Homo sapiens CTHRC1 (Collagen triple helix repeat-containing protein 1) (entries 1 to 157 of 314)

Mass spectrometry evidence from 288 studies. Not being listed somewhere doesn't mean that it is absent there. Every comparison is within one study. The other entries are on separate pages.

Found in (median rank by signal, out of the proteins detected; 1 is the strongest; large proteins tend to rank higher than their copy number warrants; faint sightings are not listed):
IMR-90 cells  rank 240 of 7500 (1 study)
dentin  rank 42 of 120 (1 study)
skull bone marrow  rank 300 of 4300 (1 study)
meninges  rank 310 of 3100 (1 study)
blood outgrowth endothelial cells  rank 550 of 8300 (1 study)
3D bone model  rank 410 of 3300 (1 study)
amniotic fluid  rank 320 of 1700 (2 studies, 250 to 390)
carotid atherosclerotic plaque  rank 530 of 4400 (1 study)
OPM-2 cells  rank 750 of 8100 (1 study)
cancer-associated fibroblasts  rank 670 of 6400 (1 study)
SK-N-SH cells  rank 520 of 3300 (1 study)
cardiac endothelial cells  rank 920 of 8400 (1 study)
pancreatic tumor stroma  rank 440 of 1900 (1 study)
endothelial colony forming cells  rank 950 of 8300 (1 study)
SK-N-SH cells (Homo sapiens with Severe acute respiratory syndrome coronavirus 2)  rank 740 of 4600 (1 study)
DKFZ-BT40 cells  rank 950 of 5600 (1 study)
lentoid bodies  rank 1200 of 8700 (1 study)
articular cartilage  rank 340 of 630 (3 studies, 200 to 400)
liver endothelial cells  rank 1200 of 8400 (1 study)
epiretinal membrane  rank 480 of 1200 (1 study)
pancreatic tumor  rank 1000 of 5100 (4 studies, 920 to 1500)
MO3.13 cells  rank 650 of 2000 (3 studies, 560 to 860)
NP/inner annulus fibrosus  rank 470 of 990 (1 study)
Tig120 fibroblasts  rank 910 of 3500 (1 study)
dermal fibroblasts  rank 1200 of 5700 (9 studies, middle half 1100 to 2100)
gingival fibroblasts (Homo sapiens with Human alphaherpesvirus 1)  rank 1200 of 5200 (1 study)
nucleus pulposus  rank 470 of 830 (1 study)
dermal interstitial fluid  rank 580 of 1300 (1 study)
WM239A cells  rank 1400 of 7200 (1 study)
WI-38 cells  rank 850 of 2500 (1 study)
thoracic aorta  rank 1400 of 6800 (1 study)
SK-N-SH cells (Homo sapiens with West Nile virus)  rank 1000 of 3200 (1 study)
RH36 cells  rank 1200 of 4300 (1 study)
iPSC-derived cardioids  rank 1200 of 4600 (1 study)
mesenchymal stem cells  rank 1200 of 4800 (4 studies, 270 to 2500)
RCC4 cells  rank 1400 of 6300 (1 study)
melanoma  rank 1600 of 7300 (3 studies, 820 to 4600)
cerebrospinal fluid  rank 730 of 1400 (2 studies, 680 to 780)
bile duct  rank 1300 of 4600 (1 study)
RD cells  rank 1700 of 7700 (2 studies, 590 to 2900)
mesangial cells  rank 1600 of 6800 (1 study)
stem cell-derived islets  rank 1400 of 4700 (1 study)
Hs 578T cells  rank 1500 of 5600 (2 studies, 1300 to 1700)
outer annulus fibrosus  rank 790 of 1500 (1 study)
cultured adipocytes  rank 1600 of 6000 (1 study)
oral squamous cell carcinoma  rank 1400 of 4600 (1 study)
HFFF2 cells  rank 1700 of 6700 (1 study)
placenta  rank 1100 of 2500 (1 study)
MRC-5 cells  rank 1300 of 3600 (2 studies, 640 to 1900)
Caki-1 cells  rank 1000 of 2200 (1 study)
coronary artery smooth muscle cells  rank 1300 of 3600 (2 studies, 1000 to 1600)
skull  rank 1500 of 4200 (2 studies, 290 to 2700)
infrarenal aorta  rank 1100 of 2300 (1 study)
bone marrow mesenchymal stem cells  rank 1700 of 5500 (2 studies, 740 to 2700)
LP-1 cells  rank 2100 of 8100 (1 study)
SK-N-SH cells (Homo sapiens with Japanese encephalitis virus)  rank 1300 of 3200 (1 study)
fibroblastic foci  rank 1000 of 2000 (2 studies, 480 to 1600)
RD cells (Homo sapiens with Enterovirus A71)  rank 1200 of 2600 (1 study)
skin fibroblasts  rank 1500 of 4100 (9 studies, middle half 1100 to 2000)
DAOY cells  rank 1800 of 5900 (2 studies, 1100 to 2500)
SGBS preadipocytes  rank 1200 of 2600 (1 study)
bone marrow mesenchymal progenitor cells  rank 1400 of 3500 (1 study)
SaOS-2 cells  rank 1800 of 5400 (2 studies, 1400 to 2200)
head and neck squamous cell carcinoma tumor  rank 2400 of 9200 (1 study)
pancreatic β-like cell spheroids  rank 1200 of 2400 (1 study)
skin  rank 1500 of 3600 (8 studies, middle half 860 to 2100)
valve interstitial cells  rank 2200 of 7600 (1 study)
articular chondrocytes  rank 2200 of 7200 (1 study)
liver metastasis  rank 2100 of 7000 (1 study)
cartilage chondrocytes  rank 1400 of 3100 (1 study)
breast tumor  rank 1400 of 2900 (3 studies, 790 to 2100)
MelJuSo cells  rank 2200 of 6700 (1 study)
JJN-3 cells  rank 2500 of 8400 (1 study)
vertebra bone marrow  rank 2000 of 5400 (1 study)
skeletal muscle  rank 1900 of 5100 (1 study)
bone marrow stromal stem cells  rank 1600 of 3700 (1 study)
fibroblasts  rank 2100 of 5700 (4 studies, 380 to 3600)
pancreatic stroma  rank 2000 of 5300 (1 study)
skeletal muscle myotubes  rank 1600 of 3400 (2 studies, 1500 to 1700)
HFF-1 cells  rank 1900 of 4700 (4 studies, 1800 to 2200)
cardiac fibroblasts  rank 1400 of 2400 (1 study)
mitral valve  rank 1500 of 3000 (1 study)
osteoblasts  rank 2400 of 7100 (1 study)
dermis  rank 1200 of 1800 (2 studies, 540 to 1900)
cardiac organoids  rank 2100 of 5200 (2 studies, 1600 to 2700)
T-ALL cells  rank 2600 of 7500 (1 study)
bone marrow mesenchymal stromal cells  rank 2100 of 4800 (2 studies, 1900 to 2300)
midbrain organoids  rank 2400 of 6300 (1 study)
ovarian carcinoma  rank 2000 of 4400 (1 study)
MRC-5 cells (Homo sapiens with Simian adenovirus Y25 with Severe acute respiratory syndrome coronavirus 2)  rank 2300 of 5900 (1 study)
lung endothelial cells  rank 2800 of 8500 (1 study)
pancreas  rank 2400 of 6400 (2 studies, 1200 to 3700)
breast  rank 2000 of 4200 (4 studies, 670 to 2900)
adipose-derived stem cells  rank 1800 of 3100 (1 study)
LPS141 cells  rank 2900 of 8200 (1 study)
kidney endothelial cells  rank 3000 of 8500 (1 study)
DKFZ-BT66 cells  rank 2400 of 5700 (1 study)
placenta barrier model  rank 2700 of 7000 (1 study)
bone marrow plasma cells  rank 1700 of 2800 (1 study)
dental pulp stem cells  rank 2100 of 4400 (1 study)
foreskin fibroblasts  rank 1800 of 3000 (3 studies, 1100 to 2000)
aortic valve  rank 2100 of 3800 (1 study)
SH-SY5Y cells  rank 3000 of 8000 (4 studies, 59 to 6100)
HUVEC  rank 3200 of 8500 (3 studies, 3000 to 3500)
synovial fibroblasts  rank 2800 of 6000 (1 study)
lung tumor  rank 3000 of 6800 (2 studies, 2400 to 3600)
aortic endothelial cells  rank 2800 of 6100 (2 studies, 2400 to 3200)
liver spheroids  rank 2800 of 5900 (1 study)
HFFF-TERT fibroblasts (Homo sapiens with Human betaherpesvirus 5)  rank 2900 of 6200 (1 study)
astrocytes  rank 2700 of 5600 (1 study)
coronary artery endothelial cells  rank 2600 of 4800 (2 studies, 2400 to 2800)
hepatic stellate cells  rank 3000 of 6400 (1 study)
NCI-H660 cells  rank 3700 of 9500 (1 study)
ovarian tumor  rank 3300 of 7300 (3 studies, 2000 to 3900)
PC-3 cells  rank 3100 of 6600 (6 studies, 2200 to 4400)
SK-MEL-28 cells  rank 3200 of 7000 (2 studies, 1700 to 4700)
embryoid bodies  rank 3600 of 8900 (1 study)
BT-549 cells  rank 3300 of 7200 (2 studies, 2800 to 3700)
colorectal tumor  rank 3500 of 8000 (2 studies, 3100 to 3800)
myotubes  rank 2700 of 4800 (1 study)
astrocytes (Homo sapiens with Severe acute respiratory syndrome coronavirus 2)  rank 2900 of 5600 (1 study)
DU145 cells  rank 3100 of 6200 (2 studies, 2900 to 3300)
astrocytes (Homo sapiens with Human immunodeficiency virus 1 with Severe acute respiratory syndrome coronavirus 2)  rank 2900 of 5600 (1 study)
exocrine pancreas parenchyma  rank 3000 of 5900 (1 study)
iPSC-derived midbrain dopaminergic neurons  rank 3300 of 6800 (2 studies, 2800 to 3800)
iPSC-derived endothelial cells  rank 3300 of 6700 (1 study)
brain endothelial cells  rank 3700 of 8500 (1 study)
Merkel cell carcinoma xenograft tumor (Homo sapiens with Mus musculus)  rank 4200 of 11000 (1 study)
Kasumi-1 cells  rank 2700 of 4500 (1 study)
metastatic pancreatic ductal adenocarcinoma tumor  rank 3400 of 7000 (1 study)
pelvis bone marrow  rank 3000 of 5500 (1 study)
lung adenocarcinoma cells  rank 3500 of 7100 (2 studies, 3000 to 3900)
COR-L24 cells  rank 3900 of 8500 (1 study)
giant cell tumor of bone cells  rank 3600 of 7000 (1 study)
iPSC-derived cardiomyocytes  rank 4100 of 8800 (2 studies, 1000 to 7100)
dermal lymphatic endothelial cells  rank 3000 of 4600 (1 study)
SU.86.86 cells  rank 3900 of 7900 (1 study)
lung  rank 4400 of 9800 (2 studies, 3900 to 5000)
A375 cells  rank 3600 of 6400 (8 studies, middle half 3000 to 4100)
KYSE-270 cells  rank 4100 of 8300 (1 study)
cholangiocytes  rank 3900 of 7500 (1 study)
1BR3-hTERT cells  rank 3900 of 7400 (1 study)
SK-MEL-2 cells  rank 3700 of 6600 (1 study)
HPNE cells  rank 3400 of 4900 (1 study)
proximal tubular epithelial cells  rank 3800 of 6400 (1 study)
brain microvascular endothelial cells  rank 3900 of 6500 (2 studies, 3600 to 4300)
osteosarcoma cells  rank 4200 of 7100 (1 study)
TIG-3 cells  rank 4100 of 6700 (1 study)
medulloblastoma  rank 4500 of 8200 (1 study)
medulloblastoma tumor  rank 4600 of 8300 (1 study)
H441 cells  rank 4500 of 7700 (2 studies, 4200 to 4800)
kidney tubular epithelial cells  rank 5000 of 9200 (1 study)
synovial membrane  rank 4300 of 7000 (1 study)
liver sinusoidal endothelial cells  rank 4300 of 6800 (1 study)
dermal microvascular endothelial cells  rank 4200 of 6500 (1 study)
lymphoma cell lines  rank 5100 of 9100 (1 study)
2-cell embryo  rank 4200 of 6100 (1 study)